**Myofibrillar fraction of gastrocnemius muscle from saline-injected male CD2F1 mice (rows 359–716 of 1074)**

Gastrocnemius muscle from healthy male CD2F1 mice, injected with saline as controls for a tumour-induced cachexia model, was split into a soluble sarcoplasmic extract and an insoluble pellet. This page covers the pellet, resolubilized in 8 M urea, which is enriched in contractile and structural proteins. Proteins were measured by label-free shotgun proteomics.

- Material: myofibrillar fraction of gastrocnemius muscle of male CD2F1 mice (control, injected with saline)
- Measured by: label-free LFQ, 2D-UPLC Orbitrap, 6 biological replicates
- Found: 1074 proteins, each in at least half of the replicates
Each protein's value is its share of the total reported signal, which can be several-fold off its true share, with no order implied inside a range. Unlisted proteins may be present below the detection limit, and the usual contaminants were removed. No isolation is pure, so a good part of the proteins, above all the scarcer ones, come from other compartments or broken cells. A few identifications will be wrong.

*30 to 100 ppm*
- Acadsb (Short/branched chain specific acyl-CoA dehydrogenase, mitochondrial)  annotated in: mitochondrion
- Ahsg (Alpha-2-HS-glycoprotein)  annotated in: secreted
- Aldh6a1 (Methylmalonate-semialdehyde/malonate-semialdehyde dehydrogenase [acylating], mitochondrial)  annotated in: mitochondrion
- Ank1 (Ankyrin-1)  annotated in: cytoplasm and cytoskeleton
- Anxa7 (Annexin A7)
- Apoa4 (Apolipoprotein A-IV)  annotated in: secreted
- Arhgdia (Rho GDP-dissociation inhibitor 1)  annotated in: cytoplasm
- Atl2 (Atlastin-2)  annotated in: endoplasmic reticulum
- Atp1b1 (Sodium/potassium-transporting ATPase subunit beta-1)  annotated in: cell membrane and apical cell membrane
- Atp5f1d (ATP synthase F(1) complex subunit delta, mitochondrial)  annotated in: mitochondrion
- Auh (Methylglutaconyl-CoA hydratase, mitochondrial)  annotated in: mitochondrion
- Bsg (Basigin)  annotated in: cell membrane and photoreceptor inner segment
- C1qbp (Complement component 1 Q subcomponent-binding protein, mitochondrial)  annotated in: mitochondrion and nucleus
- Camk2b (Calcium/calmodulin-dependent protein kinase type II subunit beta)  annotated in: cytoplasm and cytoskeleton
- Cap2 (Adenylyl cyclase-associated protein 2)  annotated in: cell membrane
- Capn3 (Calpain-3)  annotated in: cytoplasm and nucleus
- Capns1 (Calpain small subunit 1)  annotated in: cytoplasm and cell membrane
- Cct6a (T-complex protein 1 subunit zeta)  annotated in: cytoplasm
- Cct8 (T-complex protein 1 subunit theta)  annotated in: cytoplasm and cytoskeleton
- Cox6c (Cytochrome c oxidase subunit 6C)  annotated in: mitochondrion
- Cpt2 (Carnitine O-palmitoyltransferase 2, mitochondrial)  annotated in: mitochondrion
- Cryab (Alpha-crystallin B chain)  annotated in: cytoplasm and cytosol
- Cse1l (Exportin-2)  annotated in: cytoplasm and nucleus
- Cul5 (Cullin-5)  annotated in: nucleus
- Dlst (Dihydrolipoyllysine-residue succinyltransferase component of 2-oxoglutarate dehydrogenase complex, mitochondrial)  annotated in: mitochondrion and nucleus
- Dusp3 (Dual specificity protein phosphatase 3)  annotated in: nucleus and cytoplasm
- Ech1 (Delta(3,5)-Delta(2,4)-dienoyl-CoA isomerase, mitochondrial)  annotated in: mitochondrion and peroxisome
- Eef1a1 (Elongation factor 1-alpha 1)  annotated in: cytoplasm and nucleus
- Esyt2 (Extended synaptotagmin-2)  annotated in: cell membrane and endoplasmic reticulum
- Fabp3 (Fatty acid-binding protein, heart)  annotated in: cytoplasm
- Fga (Fibrinogen alpha chain)  annotated in: secreted
- Fkbp1a (Peptidyl-prolyl cis-trans isomerase FKBP1A)  annotated in: cytoplasm and cytosol
- Flna (Filamin-A)  annotated in: cytoplasm and cell cortex
- G3bp1 (Ras GTPase-activating protein-binding protein 1)  annotated in: cytoplasm and cytosol
- Gc (Vitamin D-binding protein)  annotated in: secreted
- Glrx3 (Glutaredoxin-3)  annotated in: cytoplasm and cytosol
- Gsn (Gelsolin)  annotated in: cytoplasm and cytoskeleton
- Gstp1/Gstp2 (Glutathione S-transferase P 1)  annotated in: cytoplasm and mitochondrion
- Gyg1 (Glycogenin-1)  annotated in: cytoplasm and nucleus
- H1-5 (Histone H1.5)  annotated in: nucleus and chromosome
- Hk2 (Hexokinase-2)  annotated in: mitochondrion and cytoplasm
- Hnrnpa3 (Heterogeneous nuclear ribonucleoprotein A3)  annotated in: nucleus
- Hnrnpk (Heterogeneous nuclear ribonucleoprotein K)  annotated in: cytoplasm and nucleus
- Hsp90b1 (Endoplasmin)  annotated in: endoplasmic reticulum and sarcoplasmic reticulum lumen
- Hspb1 (Heat shock protein beta-1)  annotated in: cytoplasm and nucleus
- Hspb6 (Heat shock protein beta-6)  annotated in: cytoplasm and nucleus
- Hspb7 (Heat shock protein beta-7)  annotated in: cytoplasm and nucleus
- Kpna3 (Importin subunit alpha-4)  annotated in: cytoplasm and nucleus
- Lap3 (Cytosol aminopeptidase)  annotated in: cytoplasm
- Ldhb (L-lactate dehydrogenase B chain)  annotated in: cytoplasm and mitochondrion
- Lgals1 (Galectin-1)  annotated in: secreted and extracellular space
- Lmcd1 (LIM and cysteine-rich domains protein 1)  annotated in: cytoplasm and nucleus
- Lonp1 (Lon protease homolog, mitochondrial)  annotated in: mitochondrion
- Lrp1 (Prolow-density lipoprotein receptor-related protein 1)  annotated in: cell membrane and membrane
- Lrpprc (Leucine-rich PPR motif-containing protein, mitochondrial)  annotated in: mitochondrion and nucleus
- Map2k6 (Dual specificity mitogen-activated protein kinase kinase 6)  annotated in: nucleus and cytoplasm
- Map4 (Microtubule-associated protein 4)  annotated in: cytoplasm and cytoskeleton
- Mccc1 (Methylcrotonoyl-CoA carboxylase subunit alpha, mitochondrial)  annotated in: mitochondrion
- Mpc2 (Mitochondrial pyruvate carrier 2)  annotated in: mitochondrion
- Mtch2 (Mitochondrial carrier homolog 2)  annotated in: mitochondrion
- Mtco1 (Cytochrome c oxidase subunit 1)  annotated in: mitochondrion
- Mypn (Myopalladin)  annotated in: cytoplasm and nucleus
- Nap1l4 (Nucleosome assembly protein 1-like 4)  annotated in: nucleus and cytoplasm
- Ncl (Nucleolin)  annotated in: nucleus and nucleolus
- Ndufb11 (NADH dehydrogenase [ubiquinone] 1 beta subcomplex subunit 11, mitochondrial)  annotated in: mitochondrion
- Ndufb4 (NADH dehydrogenase [ubiquinone] 1 beta subcomplex subunit 4)  annotated in: mitochondrion
- Ndufb6 (NADH dehydrogenase [ubiquinone] 1 beta subcomplex subunit 6)  annotated in: mitochondrion
- Ndufs8 (NADH dehydrogenase [ubiquinone] iron-sulfur protein 8, mitochondrial)  annotated in: mitochondrion
- Nefm (Neurofilament medium polypeptide)  annotated in: cytoplasm and cytoskeleton
- Nexn (Nexilin)  annotated in: cytoplasm and cytoskeleton
- Opa1 (Dynamin-like GTPase OPA1, mitochondrial)  annotated in: mitochondrion
- Pcbp1 (Poly(rC)-binding protein 1)  annotated in: nucleus and cytoplasm
- Pcnt (Pericentrin)  annotated in: cytoplasm and cytoskeleton
- Pdhx (Pyruvate dehydrogenase protein X component, mitochondrial)  annotated in: mitochondrion
- Pdia3 (Protein disulfide-isomerase A3)  annotated in: endoplasmic reticulum and melanosome
- Pdia6 (Protein disulfide-isomerase A6)  annotated in: endoplasmic reticulum and cell membrane
- Pdk2 ([Pyruvate dehydrogenase (acetyl-transferring)] kinase isozyme 2, mitochondrial)  annotated in: mitochondrion
- Pitpna (Phosphatidylinositol transfer protein alpha isoform)  annotated in: cytoplasm and nucleus
- Plin4 (Perilipin-4)  annotated in: cell membrane and cytoplasm
- Ppp2ca/Ppp2cb (Serine/threonine-protein phosphatase 2A catalytic subunit alpha isoform)  annotated in: cytoplasm and nucleus
- Prdx3 (Thioredoxin-dependent peroxide reductase, mitochondrial)  annotated in: mitochondrion and cytoplasm
- Prdx5 (Peroxiredoxin-5, mitochondrial)  annotated in: mitochondrion and cytoplasm
- Prkar2a (cAMP-dependent protein kinase type II-alpha regulatory subunit)  annotated in: cytoplasm and cell membrane
- Psma5 (Proteasome subunit alpha type-5)  annotated in: cytoplasm and nucleus
- Rab1b (Ras-related protein Rab-1B)  annotated in: cytoplasm and membrane
- Rac1/Rac2/Rac3 (Ras-related C3 botulinum toxin substrate 1)  annotated in: cell membrane and melanosome
- Rdx (Radixin)  annotated in: cell membrane and cytoplasm
- Rpl12 (Large ribosomal subunit protein uL11)  annotated in: cytoplasm
- Rpl13 (Large ribosomal subunit protein eL13)  annotated in: cytoplasm
- Rpl18 (Large ribosomal subunit protein eL18)  annotated in: cytoplasm and cytosol
- Rpl32 (Large ribosomal subunit protein eL32)  annotated in: cytoplasm
- Rpl6 (Large ribosomal subunit protein eL6)  annotated in: cytoplasm and cytosol
- Rplp1 (Large ribosomal subunit protein P1)
- Rps2 (Small ribosomal subunit protein uS5)  annotated in: cytoplasm and nucleus
- Rps28 (Small ribosomal subunit protein eS28)  annotated in: cytoplasm and cytosol
- Rps6 (Small ribosomal subunit protein eS6)  annotated in: cytoplasm and nucleus
- Rps8 (Small ribosomal subunit protein eS8)  annotated in: cytoplasm and membrane
- Serpinb6 (Serpin B6)  annotated in: cytoplasm
- Serpinf1 (Pigment epithelium-derived factor)  annotated in: secreted and melanosome
- Slc25a20 (Mitochondrial carnitine/acylcarnitine carrier protein)  annotated in: mitochondrion
- Slc25a5 (ADP/ATP translocase 2)  annotated in: mitochondrion and membrane
- Smpx (Small muscular protein)
- Smtnl2 (Smoothelin-like protein 2)
- Sod1 (Superoxide dismutase [Cu-Zn])  annotated in: cytoplasm and nucleus
- Sptb (Spectrin beta chain, erythrocytic)  annotated in: cytoplasm and cytoskeleton
- Stac3 (SH3 and cysteine-rich domain-containing protein 3)  annotated in: cytoplasm and cell membrane
- Stim1 (Stromal interaction molecule 1)  annotated in: cell membrane and endoplasmic reticulum
- Syne2 (Nesprin-2)  annotated in: nucleus and sarcoplasmic reticulum membrane
- Tagln (Transgelin)  annotated in: cytoplasm
- Tgm2 (Protein-glutamine gamma-glutamyltransferase 2)  annotated in: cytoplasm and cytosol
- Tln1 (Talin-1)  annotated in: cell projection and ruffle membrane
- Tpr (Nucleoprotein TPR)  annotated in: nucleus and nuclear pore complex
- Tubb5 (Tubulin beta-5 chain)  annotated in: cytoplasm and cytoskeleton
- Txn (Thioredoxin)  annotated in: nucleus and cytoplasm
- Xirp1 (Xin actin-binding repeat-containing protein 1)  annotated in: cell junction and adherens junction
- Ywhab (14-3-3 protein beta/alpha)  annotated in: cytoplasm and melanosome

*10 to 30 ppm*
- Acads (Short-chain specific acyl-CoA dehydrogenase, mitochondrial)  annotated in: mitochondrion
- Acp1 (Low molecular weight phosphotyrosine protein phosphatase)  annotated in: cytoplasm
- Actr1b (Beta-centractin)  annotated in: cytoplasm and cytoskeleton
- Actr3 (Actin-related protein 3)  annotated in: cytoplasm and cytoskeleton
- Acyp2 (Acylphosphatase-2)
- Adsl (Adenylosuccinate lyase)
- Ank3 (Ankyrin-3)  annotated in: cytoplasm and cytoskeleton
- Ap1b1 (AP-1 complex subunit beta-1)  annotated in: cytoplasmic vesicle and clathrin-coated vesicle membrane
- Apmap (Adipocyte plasma membrane-associated protein)  annotated in: membrane
- Apoh (Beta-2-glycoprotein 1)  annotated in: secreted
- Apoo (MICOS complex subunit Mic26)  annotated in: mitochondrion and endoplasmic reticulum
- Apool (MICOS complex subunit Mic27)  annotated in: mitochondrion
- Aqp1 (Aquaporin-1)  annotated in: cell membrane
- Arf1/Arf3 (ADP-ribosylation factor 1)  annotated in: Golgi and synapse
- Arl6ip5 (PRA1 family protein 3)  annotated in: endoplasmic reticulum and cell membrane
- Atad1 (Outer mitochondrial transmembrane helix translocase)  annotated in: mitochondrion and peroxisome
- Atp1a1 (Sodium/potassium-transporting ATPase subunit alpha-1)  annotated in: cell membrane and basolateral cell membrane
- Bcap31 (B-cell receptor-associated protein 31)  annotated in: endoplasmic reticulum
- Bcl2l13 (Bcl-2-like protein 13)  annotated in: mitochondrion
- Bdh1 (D-beta-hydroxybutyrate dehydrogenase, mitochondrial)  annotated in: mitochondrion
- Bgn (Biglycan)  annotated in: secreted and extracellular space
- Btf3 (Transcription factor BTF3)  annotated in: cytoplasm and nucleus
- Bzw2 (eIF5-mimic protein 1)  annotated in: cytoplasm
- C3 (Complement C3)  annotated in: secreted and cell surface
- Calr (Calreticulin)  annotated in: endoplasmic reticulum and cytoplasm
- Camk2d (Calcium/calmodulin-dependent protein kinase type II subunit delta)  annotated in: cell membrane and sarcolemma
- Cavin2 (Caveolae-associated protein 2)  annotated in: cytoplasm and cytosol
- Cavin4 (Caveolae-associated protein 4)  annotated in: cytoplasm and myofibril
- Cct2 (T-complex protein 1 subunit beta)  annotated in: cytoplasm
- Cct3 (T-complex protein 1 subunit gamma)  annotated in: cytoplasm
- Cct4 (T-complex protein 1 subunit delta)  annotated in: cytoplasm and melanosome
- Cct5 (T-complex protein 1 subunit epsilon)  annotated in: cytoplasm and cytoskeleton
- Cct7 (T-complex protein 1 subunit eta)  annotated in: cytoplasm
- Cdh13 (Cadherin-13)  annotated in: cell membrane and cytoplasm
- Cfl1 (Cofilin-1)  annotated in: nucleus and cytoplasm
- Cilp2 (Cartilage intermediate layer protein 2)  annotated in: secreted and extracellular space
- Clybl (Citramalyl-CoA lyase, mitochondrial)  annotated in: mitochondrion
- Col15a1 (Collagen alpha-1(XV) chain)  annotated in: secreted and extracellular space
- Col4a1 (Collagen alpha-1(IV) chain)  annotated in: secreted and extracellular space
- Cops2 (COP9 signalosome complex subunit 2)  annotated in: cytoplasm and nucleus
- Cops4 (COP9 signalosome complex subunit 4)  annotated in: cytoplasm and nucleus
- Cops7a (COP9 signalosome complex subunit 7a)  annotated in: cytoplasm and nucleus
- Coq5 (2-methoxy-6-polyprenyl-1,4-benzoquinol methylase, mitochondrial)  annotated in: mitochondrion
- Coq7 (NADPH-dependent 3-demethoxyubiquinone 3-hydroxylase, mitochondrial)  annotated in: mitochondrion
- Coro6 (Coronin-6)
- Crip1 (Cysteine-rich protein 1)
- Csrp1 (Cysteine and glycine-rich protein 1)  annotated in: nucleus
- Cyb5b (Cytochrome b5 type B)  annotated in: mitochondrion
- Dag1 (Dystroglycan 1)  annotated in: secreted and extracellular space
- Dbi (Acyl-CoA-binding protein)  annotated in: endoplasmic reticulum and Golgi
- Dctn1 (Dynactin subunit 1)  annotated in: cytoplasm and cytoskeleton
- Dcun1d2 (DCN1-like protein 2)  annotated in: cytoplasm and nucleus
- Ddb1 (DNA damage-binding protein 1)  annotated in: cytoplasm and nucleus
- Ddost (Dolichyl-diphosphooligosaccharide--protein glycosyltransferase 48 kDa subunit)  annotated in: endoplasmic reticulum
- Ddx1 (ATP-dependent RNA helicase DDX1)  annotated in: nucleus and cytoplasm
- Ddx39b (Spliceosome RNA helicase Ddx39b)  annotated in: nucleus and cytoplasm
- Ddx3y/D1Pas1 (ATP-dependent RNA helicase DDX3Y)  annotated in: cytoplasm and nucleus
- Dnaja2 (DnaJ homolog subfamily A member 2)  annotated in: membrane
- Dnaja3 (DnaJ homolog subfamily A member 3, mitochondrial)  annotated in: mitochondrion and cytoplasm
- Dpt (Dermatopontin)  annotated in: secreted and extracellular space
- Dpysl2 (Dihydropyrimidinase-related protein 2)  annotated in: cytoplasm and cytosol
- Dst (Dystonin)  annotated in: cytoplasm and cytoskeleton
- Dtna/Dtnb (Dystrobrevin alpha)  annotated in: cytoplasm and synapse
- Dusp29 (Dual specificity phosphatase 29)  annotated in: cytoplasm and nucleus
- Dynll2 (Dynein light chain 2, cytoplasmic)  annotated in: cytoplasm and cytoskeleton
- Eci2 (Enoyl-CoA delta isomerase 2)  annotated in: mitochondrion and peroxisome
- Ecpas (Proteasome adapter and scaffold protein ECM29)  annotated in: endoplasmic reticulum and endosome
- Eef1b (Elongation factor 1-beta)
- Ehbp1l1 (EH domain-binding protein 1-like protein 1)  annotated in: endosome and recycling endosome
- Ehd1 (EH domain-containing protein 1)  annotated in: recycling endosome membrane and early endosome membrane
- Eif4a1 (Eukaryotic initiation factor 4A-I)  annotated in: cytoplasm and perinuclear region
- Eif4g1 (Eukaryotic translation initiation factor 4 gamma 1)  annotated in: cytoplasm and nucleus
- Eloc (Elongin-C)  annotated in: nucleus
- Eml1 (Echinoderm microtubule-associated protein-like 1)  annotated in: cytoplasm and perinuclear region
- Esd (S-formylglutathione hydrolase)  annotated in: cytoplasm and cytoplasmic vesicle
- Farsb (Phenylalanine--tRNA ligase beta subunit)  annotated in: cytoplasm
- Fbn2 (Fibrillin-2)  annotated in: secreted and extracellular space
- Fech (Ferrochelatase, mitochondrial)  annotated in: mitochondrion
- Fermt2 (Fermitin family homolog 2)  annotated in: cytoplasm and cell cortex
- Fgb (Fibrinogen beta chain)  annotated in: secreted
- Fgg (Fibrinogen gamma chain)  annotated in: secreted
- Fis1 (Mitochondrial fission 1 protein)  annotated in: mitochondrion and peroxisome
- Fitm1 (Fat storage-inducing transmembrane protein 1)  annotated in: endoplasmic reticulum
- Fn1 (Fibronectin)  annotated in: secreted and extracellular space
- Fxr1 (RNA-binding protein FXR1)  annotated in: cytoplasm and cytoplasmic ribonucleoprotein granule
- Glo1 (Lactoylglutathione lyase)
- Gnai2/Gnai1 (Guanine nucleotide-binding protein G(i) subunit alpha-2)  annotated in: cytoplasm and cytoskeleton
- Gnas (Guanine nucleotide-binding protein G(s) subunit alpha isoforms short)  annotated in: cell membrane
- Gnb2 (Guanine nucleotide-binding protein G(I)/G(S)/G(T) subunit beta-2)  annotated in: cytoplasm and perinuclear region
- Gpx4 (Phospholipid hydroperoxide glutathione peroxidase GPX4)  annotated in: mitochondrion and cytoplasm
- Hibch (3-hydroxyisobutyryl-CoA hydrolase, mitochondrial)  annotated in: mitochondrion
- Hint1 (Adenosine 5'-monophosphoramidase HINT1)  annotated in: cytoplasm and nucleus
- Hnrnpd (Heterogeneous nuclear ribonucleoprotein D0)  annotated in: nucleus and cytoplasm
- Hnrnph1/Hnrnph2 (Heterogeneous nuclear ribonucleoprotein H)  annotated in: nucleus and nucleoplasm
- Hnrnpl (Heterogeneous nuclear ribonucleoprotein L)  annotated in: nucleus and nucleoplasm
- Hnrnpu (Heterogeneous nuclear ribonucleoprotein U)  annotated in: nucleus and chromosome
- Homer1 (Homer protein homolog 1)  annotated in: cytoplasm and postsynaptic density
- Hpx (Hemopexin)  annotated in: secreted
- Hsd17b10 (3-hydroxyacyl-CoA dehydrogenase type-2)  annotated in: mitochondrion
- Hsd17b8 ((3R)-3-hydroxyacyl-CoA dehydrogenase)  annotated in: mitochondrion
- Hspb8 (Heat shock protein beta-8)  annotated in: cytoplasm and nucleus
- Hspe1 (10 kDa heat shock protein, mitochondrial)  annotated in: mitochondrion
- Ipo5 (Importin-5)  annotated in: cytoplasm and nucleus
- Itgb1 (Integrin beta-1)  annotated in: cell membrane and cell projection
- Kars1 (Lysine--tRNA ligase)  annotated in: cytoplasm and cytosol
- Klhl31 (Kelch-like protein 31)
- Kpna1 (Importin subunit alpha-5)  annotated in: cytoplasm and nucleus
- Letm1 (Mitochondrial proton/calcium exchanger protein)  annotated in: mitochondrion
- Lmnb2 (Lamin-B2)  annotated in: nucleus
- Lum (Lumican)  annotated in: secreted and extracellular space
- Macroh2a1 (Core histone macro-H2A.1)  annotated in: nucleus and chromosome
- Map2k3 (Dual specificity mitogen-activated protein kinase kinase 3)
- Mccc2 (Methylcrotonoyl-CoA carboxylase beta chain, mitochondrial)  annotated in: mitochondrion
- Mcpt4 (Mast cell protease 4)
- Mcu (Calcium uniporter protein, mitochondrial)  annotated in: mitochondrion
- Metap2 (Methionine aminopeptidase 2)  annotated in: cytoplasm
- Micos13 (MICOS complex subunit MIC13)  annotated in: mitochondrion
- Msn (Moesin)  annotated in: cell membrane and cytoplasm
- Mthfd1 (C-1-tetrahydrofolate synthase, cytoplasmic)  annotated in: cytoplasm
- Myl6 (Myosin light polypeptide 6)
- Myl6b (Myosin light chain 6B)
- Myl9 (Myosin regulatory light polypeptide 9)  annotated in: cytoplasm and cytoskeleton
- Myo18a (Unconventional myosin-XVIIIa)  annotated in: Golgi and cytoplasm
- Myo1c (Unconventional myosin-Ic)  annotated in: cytoplasm and nucleus
- Nampt (Nicotinamide phosphoribosyltransferase)  annotated in: nucleus and cytoplasm
- Ndufa7 (NADH dehydrogenase [ubiquinone] 1 alpha subcomplex subunit 7)  annotated in: mitochondrion
- Ndufb7 (NADH dehydrogenase [ubiquinone] 1 beta subcomplex subunit 7)  annotated in: mitochondrion
- Ndufv3 (NADH dehydrogenase [ubiquinone] flavoprotein 3, mitochondrial)  annotated in: mitochondrion
- Nol3 (Nucleolar protein 3)  annotated in: cytoplasm and mitochondrion
- Npm1 (Nucleophosmin)  annotated in: nucleus and nucleolus
- Nsfl1c (NSFL1 cofactor p47)  annotated in: nucleus and Golgi
- Ociad1 (OCIA domain-containing protein 1)  annotated in: endosome
- Osbp (Oxysterol-binding protein 1)  annotated in: cytoplasm and cytosol
- Otub1 (Ubiquitin thioesterase OTUB1)  annotated in: cytoplasm
- Oxct1 (Succinyl-CoA:3-ketoacid coenzyme A transferase 1, mitochondrial)  annotated in: mitochondrion
- Oxsr1 (Serine/threonine-protein kinase OSR1)  annotated in: cytoplasm
- Pa2g4 (Proliferation-associated protein 2G4)  annotated in: cytoplasm and nucleus
- Padi2 (Protein-arginine deiminase type-2)  annotated in: cytoplasm
- Pafah1b1 (Platelet-activating factor acetylhydrolase IB subunit beta)  annotated in: cytoplasm and cytoskeleton
- Pc (Pyruvate carboxylase, mitochondrial)  annotated in: mitochondrion
- Pcbp2/Pcbp3 (Poly(rC)-binding protein 2)  annotated in: nucleus and cytoplasm
- Pcmt1 (Protein-L-isoaspartate(D-aspartate) O-methyltransferase)  annotated in: cytoplasm and cytosol
- Pdcd6ip (Programmed cell death 6-interacting protein)  annotated in: cytoplasm and cytosol
- Plg (Plasminogen)  annotated in: secreted
- Plin3 (Perilipin-3)  annotated in: lipid droplet and endosome membrane
- Ppib (Peptidyl-prolyl cis-trans isomerase B)  annotated in: endoplasmic reticulum and melanosome
- Ppp1r12b (Protein phosphatase 1 regulatory subunit 12B)  annotated in: cytoplasm and cytoskeleton
- Ppp3ca (Protein phosphatase 3 catalytic subunit alpha)  annotated in: cytoplasm and cell membrane
- Prkaa2 (5'-AMP-activated protein kinase catalytic subunit alpha-2)  annotated in: cytoplasm and nucleus
- Prph (Peripherin)  annotated in: cytoplasm and cytoskeleton
- Prune1 (Exopolyphosphatase PRUNE1)  annotated in: cytoplasm and nucleus
- Prxl2b (Prostamide/prostaglandin F synthase)  annotated in: cytoplasm and cytosol
- Psap (Prosaposin)  annotated in: secreted and lysosome
- Psma4 (Proteasome subunit alpha type-4)  annotated in: cytoplasm and nucleus
- Psma7/Psma8 (Proteasome subunit alpha type-7)  annotated in: cytoplasm and nucleus
- Psmc2 (26S proteasome regulatory subunit 7)  annotated in: cytoplasm
- Psmc3 (26S proteasome regulatory subunit 6A)  annotated in: cytoplasm and nucleus
- Psmc4 (26S proteasome regulatory subunit 6B)  annotated in: cytoplasm and nucleus
- Psmc6 (26S proteasome regulatory subunit 10B)  annotated in: cytoplasm and nucleus
- Psmd1 (26S proteasome non-ATPase regulatory subunit 1)
- Psmd12 (26S proteasome non-ATPase regulatory subunit 12)
- Psmd13 (26S proteasome non-ATPase regulatory subunit 13)
- Psmd2 (26S proteasome non-ATPase regulatory subunit 2)
- Psmd4 (26S proteasome non-ATPase regulatory subunit 4)
- Psmd6 (26S proteasome non-ATPase regulatory subunit 6)
- Rab2a (Ras-related protein Rab-2A)  annotated in: endoplasmic reticulum and melanosome
- Rab5b/Rab5a/Rab5c (Ras-related protein Rab-5B)  annotated in: cell membrane and early endosome membrane
- Rab7a (Ras-related protein Rab-7a)  annotated in: cytoplasmic vesicle and phagosome membrane
- Rap1a (Ras-related protein Rap-1A)  annotated in: cell membrane and cell junction
- Rhoa/Rhoc (Transforming protein RhoA)  annotated in: cell membrane and cytoplasm
- Rpl10/Rpl10l (Large ribosomal subunit protein uL16)  annotated in: cytoplasm
- Rpl10a (Large ribosomal subunit protein uL1)  annotated in: cytoplasm
- Rpl11 (Large ribosomal subunit protein uL5)  annotated in: nucleus and nucleolus
- Rpl13a (Large ribosomal subunit protein uL13)  annotated in: cytoplasm
- Rpl14 (Large ribosomal subunit protein eL14)  annotated in: cytoplasm
- Rpl18a (Large ribosomal subunit protein eL20)  annotated in: cytoplasm
- Rpl19 (Large ribosomal subunit protein eL19)  annotated in: cytoplasm
- Rpl24 (Large ribosomal subunit protein eL24)  annotated in: cytoplasm
- Rpl30 (Large ribosomal subunit protein eL30)  annotated in: cytoplasm
- Rpl5 (Large ribosomal subunit protein uL18)  annotated in: cytoplasm and nucleus
- Rpl7 (Large ribosomal subunit protein uL30)  annotated in: cytoplasm
- Rpl7a (Large ribosomal subunit protein eL8)  annotated in: cytoplasm
- Rpn1 (Dolichyl-diphosphooligosaccharide--protein glycosyltransferase subunit 1)  annotated in: endoplasmic reticulum
- Rpn2 (Dolichyl-diphosphooligosaccharide--protein glycosyltransferase subunit 2)  annotated in: endoplasmic reticulum
- Rps10 (Small ribosomal subunit protein eS10)  annotated in: cytoplasm and nucleus
- Rps13 (Small ribosomal subunit protein uS15)  annotated in: cytoplasm and nucleus
- Rps14 (Small ribosomal subunit protein uS11)  annotated in: cytoplasm and nucleus
- Rps15 (Small ribosomal subunit protein uS19)  annotated in: cytoplasm
- Rps15a (Small ribosomal subunit protein uS8)  annotated in: cytoplasm and nucleus
- Rps16 (Small ribosomal subunit protein uS9)  annotated in: cytoplasm and nucleus
- Rps17 (Small ribosomal subunit protein eS17)  annotated in: cytoplasm and nucleus
- Rps18 (Small ribosomal subunit protein uS13)  annotated in: cytoplasm
- Rps19 (Small ribosomal subunit protein eS19)  annotated in: cytoplasm and nucleus
- Rps20 (Small ribosomal subunit protein uS10)  annotated in: cytoplasm
- Rps21 (Small ribosomal subunit protein eS21)  annotated in: cytoplasm and cytosol
- Rps24 (Small ribosomal subunit protein eS24)  annotated in: cytoplasm and nucleus
- Rps4x (Small ribosomal subunit protein eS4)  annotated in: cytoplasm and nucleus
- Rps7 (Small ribosomal subunit protein eS7)  annotated in: cytoplasm and cytoskeleton
- Rps9 (Small ribosomal subunit protein uS4)  annotated in: cytoplasm and nucleus
- Rtcb (RNA-splicing ligase RtcB homolog)  annotated in: nucleus and cytoplasm
- RTRAF (RNA transcription, translation and transport factor protein)  annotated in: nucleus and cytoplasm
- S100a10 (Protein S100-A10)
- S100a6 (Protein S100-A6)  annotated in: nucleus and cytoplasm
- Sdhc (Succinate dehydrogenase cytochrome b560 subunit, mitochondrial)  annotated in: mitochondrion
- Sec31b (Protein transport protein Sec31B)  annotated in: cytoplasm and cytoplasmic vesicle
- Septin7 (Septin-7)  annotated in: cytoplasm and chromosome
- Serbp1 (SERPINE1 mRNA-binding protein 1)  annotated in: cytoplasm and nucleus
- Sfpq (Splicing factor, proline- and glutamine-rich)  annotated in: nucleus and cytoplasm
- Sgca (Alpha-sarcoglycan)  annotated in: cell membrane and sarcolemma
- Sgcb (Beta-sarcoglycan)  annotated in: cell membrane and sarcolemma
- Sgcd (Delta-sarcoglycan)  annotated in: cell membrane and sarcolemma
- Slmap (Sarcolemmal membrane-associated protein)  annotated in: cell membrane and sarcolemma
- Stat5b/Stat5a (Signal transducer and activator of transcription 5B)  annotated in: cytoplasm and nucleus
- Stbd1 (Starch-binding domain-containing protein 1)  annotated in: preautophagosomal structure membrane and endoplasmic reticulum
- Stip1 (Stress-induced-phosphoprotein 1)  annotated in: cytoplasm and nucleus
- Surf4 (Surfeit locus protein 4)  annotated in: endoplasmic reticulum and Golgi
- Svil (Supervillin)  annotated in: cell membrane and cytoplasm
- Syncrip (Heterogeneous nuclear ribonucleoprotein Q)  annotated in: nucleus and nucleoplasm
- Tecr (Very-long-chain enoyl-CoA reductase)  annotated in: endoplasmic reticulum
- Tfrc (Transferrin receptor protein 1)  annotated in: cell membrane and melanosome
- Tgfbi (Transforming growth factor-beta-induced protein ig-h3)  annotated in: secreted and extracellular space
- Thbs4 (Thrombospondin-4)  annotated in: endoplasmic reticulum and sarcoplasmic reticulum
- Tigar (Fructose-2,6-bisphosphatase TIGAR)  annotated in: cytoplasm and nucleus
- Timm44 (Mitochondrial import inner membrane translocase subunit TIM44)  annotated in: mitochondrion
- Tln2 (Talin-2)  annotated in: cytoplasm and cell junction
- Tmed10 (Transmembrane emp24 domain-containing protein 10)  annotated in: endoplasmic reticulum and Golgi
- Tomm22 (Mitochondrial import receptor subunit TOM22 homolog)  annotated in: mitochondrion
- Tppp3 (Tubulin polymerization-promoting protein family member 3)  annotated in: cytoplasm and cytoskeleton
- Trap1 (Heat shock protein 75 kDa, mitochondrial)  annotated in: mitochondrion
- Trdn (Triadin)  annotated in: sarcoplasmic reticulum membrane
- Tuba8 (Tubulin alpha-8 chain)  annotated in: cytoplasm and cytoskeleton
- Ube2d3/Ube2d2 (Ubiquitin-conjugating enzyme E2 D3)  annotated in: cell membrane and endosome membrane
- Ube2l3 (Ubiquitin-conjugating enzyme E2 L3)  annotated in: nucleus and cytoplasm
- Ube2m (NEDD8-conjugating enzyme Ubc12)
- Ube2v1 (Ubiquitin-conjugating enzyme E2 variant 1)  annotated in: nucleus
- Usp14 (Ubiquitin carboxyl-terminal hydrolase 14)  annotated in: cytoplasm and cell membrane
- Vps35 (Vacuolar protein sorting-associated protein 35)  annotated in: cytoplasm and membrane
- Wdr1 (WD repeat-containing protein 1)  annotated in: cytoplasm and cytoskeleton
- Yars1 (Tyrosine--tRNA ligase, cytoplasmic)  annotated in: cytoplasm and nucleus
- Ybx3 (Y-box-binding protein 3)  annotated in: cytoplasm and nucleus
- Ywhah (14-3-3 protein eta)  annotated in: cytoplasm
- Ywhaq (14-3-3 protein theta)  annotated in: cytoplasm